**ytfB Cell division protein YtfB, Escherichia coli**

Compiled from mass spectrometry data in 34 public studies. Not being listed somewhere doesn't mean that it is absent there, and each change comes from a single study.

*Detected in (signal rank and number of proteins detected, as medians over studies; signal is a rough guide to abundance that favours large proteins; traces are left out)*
cultured cells (Escherichia coli with Escherichia virus T7) [no. 1000 of 2700 (1 study)]
biofilm [no. 1000 of 2100 (2 studies)]
cultured cells [no. 1300 of 2200 (20 studies, middle half 1100 to 1400)]
cultured cells (Escherichia coli with Escherichia phage hildybeyeler) [no. 1400 of 2400 (1 study)]

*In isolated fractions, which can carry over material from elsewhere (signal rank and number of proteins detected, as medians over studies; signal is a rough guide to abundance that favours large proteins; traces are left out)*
cultured cells, membranes [no. 290 of 1300 (1 study)]
cultured cells, insoluble fraction [no. 450 of 2100 (1 study)]
cultured cells, membrane vesicles, gradient fraction 5 [no. 520 of 2000 (1 study)]
cultured cells, membrane vesicles, gradient fraction 4 [no. 570 of 2000 (1 study)]

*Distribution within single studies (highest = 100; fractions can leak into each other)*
fractions of cultured cells: membrane vesicles, gradient fraction 5 100, membrane vesicles, gradient fraction 4 97, membrane vesicles, gradient fraction 6 77, membranes 73, down to membrane vesicles 33
fractions of cultured cells: Tris/Triton X-100-soluble fraction 100

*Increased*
Escherichia coli BW25113 cultures carrying the pMW118 vector | ssrA deletion vs wild type, both with pMW118 vector | quantified only in ΔssrA (n=3)
Escherichia coli W3110 Δrha cells carrying a rhamnose-inducible expression vector, grown in LB | periplasmic hGH production (DsbA signal peptide) vs empty vector | quantified only in DsbA-hGH (n=3)
Escherichia coli W3110 Δrha cells carrying a rhamnose-inducible expression vector, grown in LB | periplasmic hGH production (Hbp signal peptide) vs empty vector | quantified only in Hbp-hGH (n=3)
Escherichia coli W3110 Δrha cells carrying a rhamnose-inducible expression vector, grown in LB | periplasmic hGH production (PhoA signal peptide) vs empty vector | quantified only in PhoA-hGH (n=3)
Escherichia coli K-12 DH5α cells grown in M9LB medium | early stationary phase vs exponential phase | 1.5-fold (n=3)
Escherichia coli K-12 MG1655 cells in late stationary phase LB culture | tsp deletion vs wild type | 1.7-fold (n=3)

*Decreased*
Escherichia coli K-12 cells growing in LB | 90 min outgrowth vs stationary phase (0 min) | 1.9-fold (n=2)
Escherichia coli ATCC 25922 cells grown in LB to early stationary phase | corramycin (0.125x MIC) vs DMSO | 1.5-fold (n=4)
Escherichia coli BW25113 cells grown in M9 minimal medium | glucose plus casamino acids vs glucose only, argR deletion | 1.6-fold (n=3)

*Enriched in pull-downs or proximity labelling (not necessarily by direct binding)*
pull-downs from Escherichia coli MG1655 lysate with immobilized DXPS-ABP 1 adducts | DXPS-ABP 1 adduct pull-down vs biotin control | 4-fold (n=3, technical repeats)

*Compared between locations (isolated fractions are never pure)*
Escherichia coli K-12 MG1655 cells grown in LB to early stationary phase | Tris/Triton X-100-soluble fraction vs Tris-soluble fraction | quantified only in Triton-soluble (n=3)